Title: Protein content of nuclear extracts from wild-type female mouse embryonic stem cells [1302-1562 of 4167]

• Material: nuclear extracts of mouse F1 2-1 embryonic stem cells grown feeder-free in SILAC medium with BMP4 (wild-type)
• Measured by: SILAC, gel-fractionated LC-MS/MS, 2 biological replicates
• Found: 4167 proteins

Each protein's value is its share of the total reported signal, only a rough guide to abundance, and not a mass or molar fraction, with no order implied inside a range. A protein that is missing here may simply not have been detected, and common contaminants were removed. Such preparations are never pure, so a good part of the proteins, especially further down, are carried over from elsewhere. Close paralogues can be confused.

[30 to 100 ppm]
• Aatf, Protein AATF [Q9JKX4] [usual location: nucleus and nucleolus]
• Acaa1a, 3-ketoacyl-CoA thiolase A, peroxisomal [Q921H8] [usual location: peroxisome]
• Acads, Short-chain specific acyl-CoA dehydrogenase, mitochondrial [Q07417] [usual location: mitochondrion]
• Aco1, Cytoplasmic aconitate hydratase [P28271] [usual location: cytoplasm and cytosol]
• Adprh, ADP-ribosylhydrolase ARH1 [P54923]
• Afg2a, ATPase family gene 2 protein homolog A [Q3UMC0] [usual location: cytoplasm and mitochondrion]
• Akap9, A-kinase anchor protein 9 [Q70FJ1] [usual location: Golgi and cytoplasm]
• Akr1b8, Aldose reductase-related protein 2 [P45377] [usual location: cytoplasm]
• Alad, Delta-aminolevulinic acid dehydratase [P10518] [usual location: cytoplasm and cytosol]
• Aldh7a1, Alpha-aminoadipic semialdehyde dehydrogenase [Q9DBF1] [usual location: cytoplasm and cytosol]
• Amt, Aminomethyltransferase, mitochondrial [Q8CFA2] [usual location: mitochondrion]
• Ankfy1, Rabankyrin-5 [Q810B6] [usual location: cytoplasm and endosome membrane]
• Ankrd17, Ankyrin repeat domain-containing protein 17 [Q99NH0] [usual location: cytoplasm and nucleus]
• Ap2m1, AP-2 complex subunit mu [P84091] [usual location: cell membrane and membrane]
• Ap3b1, AP-3 complex subunit beta-1 [Q9Z1T1] [usual location: cytoplasmic vesicle and clathrin-coated vesicle membrane]
• Ap3d1, AP-3 complex subunit delta-1 [O54774] [usual location: cytoplasm and Golgi]
• Apoe, Apolipoprotein E [P08226] [usual location: secreted and extracellular space]
• Aqr, RNA helicase aquarius [Q8CFQ3] [usual location: nucleus and nucleoplasm]
• Arf5, ADP-ribosylation factor 5 [P84084] [usual location: Golgi and cytoplasm]
• Arl1, ADP-ribosylation factor-like protein 1 [P61211] [usual location: Golgi and membrane]
• Arl2, ADP-ribosylation factor-like protein 2 [Q9D0J4] [usual location: mitochondrion and cytoplasm]
• Asl, Argininosuccinate lyase [Q91YI0]
• Atf7ip, Activating transcription factor 7-interacting protein 1 [Q7TT18] [usual location: nucleus]
• Atg2a, Autophagy-related protein 2 homolog A [Q6P4T0] [usual location: preautophagosomal structure membrane and lipid droplet]
• Atp6v1c1, V-type proton ATPase subunit C 1 [Q9Z1G3] [usual location: cytoplasmic vesicle and secretory vesicle]
• Atp6v1h, V-type proton ATPase subunit H [Q8BVE3] [usual location: cytoplasmic vesicle and clathrin-coated vesicle membrane]
• Atxn2l, Ataxin-2-like protein [Q7TQH0] [usual location: membrane and cytoplasm]
• Bcat2, Branched-chain-amino-acid aminotransferase, mitochondrial [O35855] [usual location: mitochondrion]
• Bckdk, Branched-chain alpha-ketoacid dehydrogenase kinase [O55028] [usual location: mitochondrion]
• Bop1, Ribosome biogenesis protein BOP1 [P97452] [usual location: nucleus and nucleolus]
• Btaf1, B-TFIID TATA-box binding protein associated factor 1 [E9QAE3]
• Bud31, Protein BUD31 homolog [Q6PGH1] [usual location: nucleus]
• Ca2, Carbonic anhydrase 2 [P00920] [usual location: cytoplasm and cell membrane]
• Capns1, Calpain small subunit 1 [O88456] [usual location: cytoplasm and cell membrane]
• Carm1, Histone-arginine methyltransferase CARM1 [Q9WVG6] [usual location: nucleus and cytoplasm]
• Cbs, Cystathionine beta-synthase [Q91WT9] [usual location: cytoplasm and nucleus]
• Ccar2, Cell cycle and apoptosis regulator protein 2 [Q8VDP4] [usual location: nucleus and cytoplasm]
• Cd81, CD81 antigen [P35762] [usual location: cell membrane and basolateral cell membrane]
• Cecr2, Chromatin remodeling regulator CECR2 [E9Q2Z1] [usual location: nucleus]
• Celf1, CUGBP Elav-like family member 1 [P28659] [usual location: nucleus and cytoplasm]
• Cfap20, Cilia- and flagella-associated protein 20 [Q8BTU1] [usual location: nucleus and cytoplasm]
• Cfl2, Cofilin-2 [P45591] [usual location: nucleus and cytoplasm]
• Cggbp1, CGG triplet repeat-binding protein 1 [Q8BHG9] [usual location: nucleus]
• Chchd2, Coiled-coil-helix-coiled-coil-helix domain-containing protein 2 [Q9D1L0] [usual location: nucleus and mitochondrion]
• Clpp, ATP-dependent Clp protease proteolytic subunit, mitochondrial [O88696] [usual location: mitochondrion]
• Cmpk1, UMP-CMP kinase [Q9DBP5] [usual location: nucleus and cytoplasm]
• Cmss1, Protein CMSS1 [Q9CZT6]
• Cnot11, CCR4-NOT transcription complex subunit 11 [Q9CWN7] [usual location: cytoplasm and nucleus]
• Cnot8, CCR4-NOT transcription complex subunit 8 [Q9D8X5] [usual location: cytoplasm and nucleus]
• Coil, Coilin [Q5SU73] [usual location: nucleus and cajal body]
• Cops6, COP9 signalosome complex subunit 6 [O88545] [usual location: cytoplasm and nucleus]
• Cpsf4, Cleavage and polyadenylation specificity factor subunit 4 [Q8BQZ5] [usual location: nucleus]
• Ctc1, CST complex subunit CTC1 [Q5SUQ9] [usual location: nucleus and chromosome]
• Cttn, Src substrate cortactin [Q60598] [usual location: cytoplasm and cytoskeleton]
• Cwc27, Spliceosome-associated protein CWC27 homolog [Q3TKY6] [usual location: nucleus]
• Ddx10, Probable ATP-dependent RNA helicase DDX10 [Q80Y44] [usual location: cytoplasm and nucleus]
• Ddx19a, ATP-dependent RNA helicase DDX19A [Q61655] [usual location: cytoplasm and nucleus]
• Ddx3y, ATP-dependent RNA helicase DDX3Y [Q62095] [usual location: cytoplasm and nucleus]
• Denr, Density-regulated protein [Q9CQJ6] [usual location: cytoplasm]
• Dhx30, ATP-dependent RNA helicase DHX30 [Q99PU8] [usual location: cytoplasm and mitochondrion]
• Dicer1, Endoribonuclease Dicer [Q8R418] [usual location: cytoplasm]
• Dnajb11, DnaJ homolog subfamily B member 11 [Q99KV1] [usual location: endoplasmic reticulum]
• Dnm2, Dynamin-2 [P39054] [usual location: cytoplasm and cytoskeleton]
• Dop1b, Protein DOP1B [Q3UHQ6] [usual location: early endosome membrane and Golgi]
• Dpf2, Zinc finger protein ubi-d4 [Q61103] [usual location: nucleus and cytoplasm]
• Dr1, Protein Dr1 [Q91WV0] [usual location: nucleus]
• Drg2, Developmentally-regulated GTP-binding protein 2 [Q9QXB9] [usual location: nucleus and cytoplasm]
• Dst, Dystonin [Q91ZU6] [usual location: cytoplasm and cytoskeleton]
• Dynlrb1, Dynein light chain roadblock-type 1 [P62627] [usual location: cytoplasm and cytoskeleton]
• Ebna1bp2, Probable rRNA-processing protein EBP2 [Q9D903] [usual location: nucleus and nucleolus]
• Eefsec, Selenocysteine-specific elongation factor [Q9JHW4] [usual location: cytoplasm and nucleus]
• Eif2b4, Translation initiation factor eIF2B subunit delta [Q61749] [usual location: cytoplasm and cytosol]
• Ep400, E1A-binding protein p400 [Q8CHI8] [usual location: nucleus]
• Exosc3, Exosome complex component RRP40 [Q7TQK4] [usual location: cytoplasm and nucleus]
• Exosc5, Exosome complex component RRP46 [Q9CRA8] [usual location: nucleus and nucleolus]
• Fabp5, Fatty acid-binding protein 5 [Q05816] [usual location: cytoplasm and nucleus]
• Fam98a, Protein FAM98A [Q3TJZ6]
• Fbxo22, F-box only protein 22 [Q78JE5] [usual location: cytoplasm and myofibril]
• Fkbp1a, Peptidyl-prolyl cis-trans isomerase FKBP1A [P26883] [usual location: cytoplasm and cytosol]
• Fkbp5, Peptidyl-prolyl cis-trans isomerase FKBP5 [Q64378] [usual location: cytoplasm and nucleus]
• Fkbp9, Peptidyl-prolyl cis-trans isomerase FKBP9 [Q9Z247] [usual location: endoplasmic reticulum]
• Fxr2, RNA-binding protein FXR2 [Q9WVR4] [usual location: cytoplasm and cytoplasmic ribonucleoprotein granule]
• Gapvd1, GTPase-activating protein and VPS9 domain-containing protein 1 [Q6PAR5] [usual location: membrane and endosome]
• Gcsh, Glycine cleavage system H protein, mitochondrial [Q91WK5] [usual location: mitochondrion]
• Gdi1, Rab GDP dissociation inhibitor alpha [P50396] [usual location: cytoplasm and Golgi]
• Gltp, Glycolipid transfer protein [Q9JL62] [usual location: cytoplasm]
• Glul, Glutamine synthetase [P15105] [usual location: cytoplasm and cytosol]
• Gm2a, Ganglioside GM2 activator [Q60648] [usual location: lysosome]
• Gmppb, Mannose-1-phosphate guanylyltransferase catalytic subunit beta [Q8BTZ7] [usual location: cytoplasm]
• Gnai2, Guanine nucleotide-binding protein G(i) subunit alpha-2 [P08752] [usual location: cytoplasm and cytoskeleton]
• Gpx4, Phospholipid hydroperoxide glutathione peroxidase GPX4 [O70325] [usual location: mitochondrion and cytoplasm]
• Grhpr, Glyoxylate reductase/hydroxypyruvate reductase [Q91Z53]
• Gsto1, Glutathione S-transferase omega-1 [O09131] [usual location: cytoplasm and cytosol]
• Gstz1, Maleylacetoacetate isomerase [Q9WVL0] [usual location: cytoplasm]
• Gtf2e2, General transcription factor IIE subunit 2 [Q9D902] [usual location: nucleus]
• Hadha, Trifunctional enzyme subunit alpha, mitochondrial [Q8BMS1] [usual location: mitochondrion]
• Hdac2, Histone deacetylase 2 [P70288] [usual location: nucleus and cytoplasm]
• Hdgfl2, Hepatoma-derived growth factor-related protein 2 [Q3UMU9] [usual location: cytoplasm and nucleus]
• Hebp1, Heme-binding protein 1 [Q9R257] [usual location: cytoplasm]
• Herc1, HECT-type E3 ubiquitin transferase [E9PZP8]
• Herc2, E3 ubiquitin-protein ligase HERC2 [Q4U2R1] [usual location: cytoplasm and cytoskeleton]
• Hibadh, 3-hydroxyisobutyrate dehydrogenase, mitochondrial [Q99L13] [usual location: mitochondrion]
• Hmgxb4, High mobility group protein 2-like 1 [Q80Y32]
• Hnrnpll, Heterogeneous nuclear ribonucleoprotein L-like [Q921F4]
• Hnrnpul2, Heterogeneous nuclear ribonucleoprotein U-like protein 2 [Q00PI9] [usual location: nucleus]
• Hp1bp3, Heterochromatin protein 1-binding protein 3 [Q3TEA8] [usual location: nucleus and chromosome]
• Hspbap1, HSPB1-associated protein 1 [Q8BK58] [usual location: cytoplasm]
• Htt, Huntingtin [P42859] [usual location: cytoplasm and nucleus]
• Idh3g, Isocitrate dehydrogenase [NAD] subunit gamma 1, mitochondrial [P70404] [usual location: mitochondrion]
• Igbp1, Immunoglobulin-binding protein 1 [Q61249] [usual location: cytoplasm]
• Igf2bp2, Insulin-like growth factor 2 mRNA-binding protein 2 [Q5SF07] [usual location: nucleus and cytoplasm]
• Impa1, Inositol monophosphatase 1 [O55023] [usual location: cytoplasm]
• Impact, Protein IMPACT [O55091] [usual location: cytoplasm]
• Ints2, Integrator complex subunit 2 [Q80UK8] [usual location: nucleus and cytoplasm]
• Kdm2b, Lysine-specific demethylase 2B [Q6P1G2] [usual location: nucleus and nucleolus]
• Kdm3b, Lysine-specific demethylase 3B [Q6ZPY7] [usual location: nucleus]
• Kdm5c, Lysine-specific demethylase 5C [P41230] [usual location: nucleus]
• Kif23, Kinesin-like protein KIF23 [E9Q5G3] [usual location: nucleus and cytoplasm]
• Lama1, Laminin subunit alpha-1 [P19137] [usual location: secreted and extracellular space]
• Larp4, La-related protein 4 [Q8BWW4] [usual location: cytoplasm and stress granule]
• Lefty2/Lefty1, Left-right determination factor 2 [P57785] [usual location: secreted]
• Lig3, DNA ligase 3 [P97386] [usual location: nucleus]
• Lsm4, U6 snRNA-associated Sm-like protein LSm4 [Q9QXA5] [usual location: nucleus]
• Luc7l2, Putative RNA-binding protein Luc7-like 2 [Q7TNC4] [usual location: nucleus and nucleoplasm]
• Mad2l1, Mitotic spindle assembly checkpoint protein MAD2A [Q9Z1B5] [usual location: nucleus and chromosome]
• Mdp1, Magnesium-dependent phosphatase 1 [Q9D967]
• Metap1, Methionine aminopeptidase 1 [Q8BP48] [usual location: cytoplasm]
• Mettl16, RNA N(6)-adenosine-methyltransferase METTL16 [Q9CQG2] [usual location: nucleus and cytoplasm]
• Mnat1, CDK-activating kinase assembly factor MAT1 [P51949] [usual location: nucleus]
• Morc3, MORC family CW-type zinc finger protein 3 [F7BJB9] [usual location: nucleus and nucleoplasm]
• Mrpl22, Large ribosomal subunit protein uL22m [Q8BU88] [usual location: mitochondrion]
• Mrps28, Small ribosomal subunit protein bS1m [Q9CY16] [usual location: mitochondrion]
• Mta2, Metastasis-associated protein MTA2 [Q9R190] [usual location: nucleus]
• Myg1, MYG1 exonuclease [Q9JK81] [usual location: nucleus and nucleoplasm]
• Myo1b, Unconventional myosin-Ib [P46735]
• Naa20, N-alpha-acetyltransferase 20 [P61600] [usual location: cytoplasm and nucleus]
• Nans, N-acetylneuraminate-9-phosphate synthase [Q99J77] [usual location: cytoplasm]
• Napa, Alpha-soluble NSF attachment protein [Q9DB05] [usual location: cell membrane]
• Ncaph, Condensin complex subunit 2 [Q8C156] [usual location: nucleus and cytoplasm]
• Nckap1, Nck-associated protein 1 [P28660] [usual location: cell membrane and cell projection]
• Nfatc2ip, NFATC2-interacting protein [O09130] [usual location: nucleus and cytoplasm]
• Niban2, Protein Niban 2 [Q8R1F1] [usual location: cytoplasm and cytosol]
• Nln, Neurolysin, mitochondrial [Q91YP2] [usual location: mitochondrion and cytoplasm]
• Noc2l, Nucleolar complex protein 2 homolog [Q9WV70] [usual location: nucleus and nucleoplasm]
• Noc4l, Nucleolar complex protein 4 homolog [Q8BHY2] [usual location: nucleus and nucleolus]
• Nop14, Nucleolar protein 14 [Q8R3N1] [usual location: nucleus and nucleolus]
• Nop16, Nucleolar protein 16 [Q9CPT5] [usual location: nucleus and nucleolus]
• Nras, GTPase NRas [P08556] [usual location: cell membrane and Golgi]
• Nsd1, Histone-lysine N-methyltransferase, H3 lysine-36 specific [O88491] [usual location: nucleus and chromosome]
• Nub1, NEDD8 ultimate buster 1 [P54729] [usual location: nucleus]
• Nudcd3, NudC domain-containing protein 3 [Q8R1N4]
• Nudt5, ADP-sugar pyrophosphatase [Q9JKX6] [usual location: nucleus]
• Ogdh, 2-oxoglutarate dehydrogenase complex component E1 [Q60597] [usual location: mitochondrion and nucleus]
• Ogdhl, 2-oxoglutarate dehydrogenase-like, mitochondrial [E9Q7L0]
• Otud6b, Deubiquitinase OTUD6B [Q8K2H2]
• Oxsr1, Serine/threonine-protein kinase OSR1 [Q6P9R2] [usual location: cytoplasm]
• Paf1, RNA polymerase II-associated factor 1 homolog [Q8K2T8] [usual location: nucleus]
• Pck2, Phosphoenolpyruvate carboxykinase [GTP], mitochondrial [Q8BH04] [usual location: mitochondrion]
• Pcmt1, Protein-L-isoaspartate(D-aspartate) O-methyltransferase [P23506] [usual location: cytoplasm and cytosol]
• Pdcd4, Programmed cell death protein 4 [Q61823] [usual location: nucleus and cytoplasm]
• Pdia5, Protein disulfide-isomerase A5 [Q921X9] [usual location: endoplasmic reticulum]
• Pdk3, [Pyruvate dehydrogenase (acetyl-transferring)] kinase isozyme 3, mitochondrial [Q922H2] [usual location: mitochondrion]
• Pdlim1, PDZ and LIM domain protein 1 [O70400] [usual location: cytoplasm and cytoskeleton]
• Pds5b, Sister chromatid cohesion protein PDS5 homolog B [Q4VA53] [usual location: nucleus]
• Pdxdc1, Pyridoxal-dependent decarboxylase domain-containing protein 1 [Q99K01]
• Plk1, Serine/threonine-protein kinase PLK1 [Q07832] [usual location: nucleus and chromosome]
• Plrg1, Pleiotropic regulator 1 [Q922V4] [usual location: nucleus]
• Polr1e, DNA-directed RNA polymerase I subunit RPA49 [Q8K202] [usual location: nucleus and nucleolus]
• Polr2c, DNA-directed RNA polymerase II subunit RPB3 [P97760] [usual location: nucleus]
• Polr2d, DNA-directed RNA polymerase II subunit RPB4 [Q9D7M8] [usual location: nucleus]
• Polr2g, DNA-directed RNA polymerase II subunit RPB7 [P62488] [usual location: nucleus]
• Ppic, Peptidyl-prolyl cis-trans isomerase C [P30412] [usual location: cytoplasm]
• Ppif, Peptidyl-prolyl cis-trans isomerase F, mitochondrial [Q99KR7] [usual location: mitochondrion]
• Ppig, Peptidyl-prolyl cis-trans isomerase G [A2AR02] [usual location: nucleus]
• Ppwd1, Peptidylprolyl isomerase domain and WD repeat-containing protein 1 [Q8CEC6] [usual location: nucleus]
• Prc1, Protein regulator of cytokinesis 1 [Q99K43] [usual location: nucleus and cytoplasm]
• Prkcsh, Glucosidase 2 subunit beta [O08795] [usual location: endoplasmic reticulum]
• Prpf31, U4/U6 small nuclear ribonucleoprotein Prp31 [Q8CCF0] [usual location: nucleus and cajal body]
• Prpf38a, Pre-mRNA-splicing factor 38A [Q4FK66] [usual location: nucleus]
• Prpf38b, Pre-mRNA-splicing factor 38B [Q80SY5] [usual location: nucleus]
• Prpf4, U4/U6 small nuclear ribonucleoprotein Prp4 [Q9DAW6] [usual location: nucleus]
• Prps1l1, ribose-phosphate diphosphokinase [Q8C5R8]
• Prps2, Ribose-phosphate pyrophosphokinase 2 [Q9CS42]
• Prrc2c, Protein PRRC2C [Q3TLH4] [usual location: cytoplasm and stress granule]
• Prune1, Exopolyphosphatase PRUNE1 [Q8BIW1] [usual location: cytoplasm and nucleus]
• Psmd4, 26S proteasome non-ATPase regulatory subunit 4 [O35226]
• Psrc1, Proline/serine-rich coiled-coil protein 1 [Q9D0P7] [usual location: cytoplasm and cytoskeleton]
• Ptbp3, Polypyrimidine tract-binding protein 3 [Q8BHD7]
• Ptpa, Serine/threonine-protein phosphatase 2A activator [P58389] [usual location: cytoplasm and nucleus]
• Ptpn23, Tyrosine-protein phosphatase non-receptor type 23 [Q6PB44] [usual location: nucleus and cytoplasm]
• Rab6a/Rab6b, Ras-related protein Rab-6A [P35279] [usual location: Golgi and cytoplasmic vesicle]
• Rab9a, Ras-related protein Rab-9A [Q9R0M6] [usual location: cell membrane and endoplasmic reticulum]
• Rbbp5, Retinoblastoma-binding protein 5 [Q8BX09] [usual location: nucleus]
• Rbm10, RNA-binding protein 10 [Q99KG3] [usual location: nucleus]
• Rbpms, RNA-binding protein with multiple splicing [Q9WVB0] [usual location: nucleus and cytoplasm]
• Rfc3, Replication factor C subunit 3 [Q8R323] [usual location: nucleus]
• Rnaseh2c, Ribonuclease H2 subunit C [Q9CQ18] [usual location: nucleus]
• Rnf2, E3 ubiquitin-protein ligase RING2 [Q9CQJ4] [usual location: nucleus and cytoplasm]
• Rpe, Ribulose-phosphate 3-epimerase [Q8VEE0]
• Rpl7l1, Large ribosomal subunit protein uL30-like 1 [Q9D8M4]
• Rpp14, Ribonuclease P protein subunit p14 [Q9CQH8] [usual location: nucleus and nucleolus]
• Rrp9, U3 small nucleolar RNA-interacting protein 2 [Q91WM3] [usual location: nucleus and nucleolus]
• Scaf4, SR-related and CTD-associated factor 4 [Q7TSH6] [usual location: nucleus]
• Sec13, Protein SEC13 homolog [Q9D1M0] [usual location: cytoplasmic vesicle and copii-coated vesicle membrane]
• Sec24a, Protein transport protein Sec24A [Q3U2P1] [usual location: cytoplasmic vesicle and copii-coated vesicle membrane]
• Sec24b, SEC24 homolog B, COPII coat complex component [Q80ZX0]
• Sgta, Small glutamine-rich tetratricopeptide repeat-containing protein alpha [Q8BJU0] [usual location: cytoplasm and nucleus]
• Sh3bgrl3, SH3 domain-binding glutamic acid-rich-like protein 3 [Q91VW3] [usual location: cytoplasm and cytosol]
• Smarce1, SWI/SNF-related matrix-associated actin-dependent regulator of chromatin subfamily E member 1 [O54941] [usual location: nucleus]
• Smg1, Serine/threonine-protein kinase SMG1 [Q8BKX6] [usual location: nucleus and cytoplasm]
• Smndc1, Survival of motor neuron-related-splicing factor 30 [Q8BGT7] [usual location: nucleus and cajal body]
• Smyd5, Protein-lysine N-trimethyltransferase SMYD5 [Q3TYX3] [usual location: cytoplasm]
• Snrpc, U1 small nuclear ribonucleoprotein C [Q62241] [usual location: nucleus]
• Snx2, Sorting nexin-2 [Q9CWK8] [usual location: early endosome membrane and cell projection]
• Spout1, 28S rRNA (uridine-N(3))-methyltransferase [Q3UHX9] [usual location: cytoplasm and cytoskeleton]
• Srbd1, S1 RNA-binding domain-containing protein 1 [Q497V5]
• Srcap, Snf2-related CREBBP activator protein [A0A087WNL7]
• Srp19, Signal recognition particle 19 kDa protein [Q9D7A6] [usual location: cytoplasm and nucleus]
• Srp9, Signal recognition particle 9 kDa protein [P49962] [usual location: cytoplasm]
• Stk24, Serine/threonine-protein kinase 24 [Q99KH8] [usual location: cytoplasm and nucleus]
• Suclg1, Succinate--CoA ligase [ADP/GDP-forming] subunit alpha, mitochondrial [Q9WUM5] [usual location: mitochondrion]
• Taf15, TAF15 RNA polymerase II, TATA box binding protein (TBP)-associated factor [Q8BQ46]
• Tbc1d15, TBC1 domain family member 15 [Q9CXF4] [usual location: cytoplasm]
• Tbca, Tubulin-specific chaperone A [P48428] [usual location: cytoplasm and cytoskeleton]
• Tbcd, Tubulin-specific chaperone D [Q8BYA0] [usual location: cell junction and tight junction]
• Tet1, Methylcytosine dioxygenase TET1 [Q3URK3] [usual location: nucleus and chromosome]
• Tfcp2l1, Transcription factor CP2-like protein 1 [Q3UNW5] [usual location: nucleus]
• Tfrc, Transferrin receptor protein 1 [Q62351] [usual location: cell membrane and melanosome]
• Thoc1, THO complex subunit 1 [Q8R3N6] [usual location: nucleus and nucleoplasm]
• Thoc7, THO complex subunit 7 homolog [Q7TMY4] [usual location: cytoplasm and nucleus]
• Thumpd1, THUMP domain-containing protein 1 [Q99J36]
• Timm13, Mitochondrial import inner membrane translocase subunit Tim13 [P62075] [usual location: mitochondrion]
• Timm8a1, Mitochondrial import inner membrane translocase subunit Tim8 A [Q9WVA2] [usual location: mitochondrion]
• Tiprl, TIP41-like protein [Q8BH58] [usual location: cytoplasm]
• Tpd52l2, Tumor protein D54 [Q9CYZ2]
• Tppp3, Tubulin polymerization-promoting protein family member 3 [Q9CRB6] [usual location: cytoplasm and cytoskeleton]
• Trim71, E3 ubiquitin-protein ligase TRIM71 [Q1PSW8] [usual location: cytoplasm and p-body]
• Tuba3a, Tubulin alpha-3 chain [P05214] [usual location: cytoplasm and cytoskeleton]
• Tut1, Speckle targeted PIP5K1A-regulated poly(A) polymerase [Q8R3F9] [usual location: nucleus and nucleolus]
• Twf1, Twinfilin-1 [Q91YR1] [usual location: cytoplasm and cytoskeleton]
• Twf2, Twinfilin-2 [Q9Z0P5] [usual location: cytoplasm and cytoskeleton]
• Txndc5, Thioredoxin domain-containing protein 5 [Q91W90] [usual location: endoplasmic reticulum]
• Ube2m, NEDD8-conjugating enzyme Ubc12 [P61082]
• Ubl4a, Ubiquitin-like protein 4A [P21126] [usual location: cytoplasm and cytosol]
• Ugdh, UDP-glucose 6-dehydrogenase [O70475]
• Ung, Uracil-DNA glycosylase [P97931] [usual location: mitochondrion and nucleus]
• Usp15, Ubiquitin carboxyl-terminal hydrolase 15 [Q8R5H1] [usual location: cytoplasm and nucleus]
• Usp34, Ubiquitin carboxyl-terminal hydrolase 34 [Q6ZQ93]
• Vps25, Vacuolar protein-sorting-associated protein 25 [Q9CQ80] [usual location: cytoplasm and endosome membrane]
• Vps26a, Vacuolar protein sorting-associated protein 26A [P40336] [usual location: cytoplasm and endosome membrane]
• Vps29, Vacuolar protein sorting-associated protein 29 [Q9QZ88] [usual location: cytoplasm and membrane]
• Wapl, Wings apart-like protein homolog [Q65Z40] [usual location: nucleus and chromosome]
• Washc2, WASH complex subunit 2 [Q6PGL7] [usual location: early endosome membrane and cell membrane]
• Wdhd1, WD repeat and HMG-box DNA-binding protein 1 [P59328] [usual location: nucleus and nucleoplasm]
• Wdr12, Ribosome biogenesis protein WDR12 [Q9JJA4] [usual location: nucleus and nucleolus]
• Wdr75, WD repeat-containing protein 75 [Q3U821] [usual location: nucleus and nucleolus]
• Xpot, Exportin-T [Q9CRT8] [usual location: nucleus and cytoplasm]
• Xrcc1, DNA repair protein XRCC1 [Q60596] [usual location: nucleus and chromosome]
• Zfr, Zinc finger RNA-binding protein [O88532] [usual location: nucleus and cytoplasm]
• Zmym1, Zinc finger, MYM domain containing 1 [A2A7T8]
• Znf106, Zinc finger protein 106 [O88466] [usual location: nucleus and nucleolus]